== Drosophila melanogaster Dmel\CG42307, GH15104p1 ==

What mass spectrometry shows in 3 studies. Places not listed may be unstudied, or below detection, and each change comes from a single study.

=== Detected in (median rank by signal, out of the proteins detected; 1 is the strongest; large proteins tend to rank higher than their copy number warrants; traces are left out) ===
prepupa | rank 4100 of 6900 (1 study)

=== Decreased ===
P. entomophila infection (16 h) vs uninfected [dissected guts of adult female Drosophila melanogaster]: 1.9× (n=5)
salm knockdown vs wild type [indirect flight muscles of adult Drosophila melanogaster]: 3× (n=2)

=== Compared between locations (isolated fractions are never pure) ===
jump muscle vs flight muscle [Drosophila melanogaster]: 9.6× lower (n=2)